GS1alpha Glutamine synthetase in Glycine max

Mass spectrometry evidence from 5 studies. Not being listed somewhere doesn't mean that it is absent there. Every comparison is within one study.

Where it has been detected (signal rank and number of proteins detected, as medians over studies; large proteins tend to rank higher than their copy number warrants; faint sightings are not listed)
radicle	no. 250 of 3100 (1 study)
alternative protein food	no. 320 of 4300 (1 study)
leaf	no. 1700 of 7200 (1 study)
root	no. 2700 of 5500 (1 study)

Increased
leaves of soybean plants (Glycine max) | Tetranychus urticae infestation (21 days) vs not infested | quantified only in infested 21 days (n=3)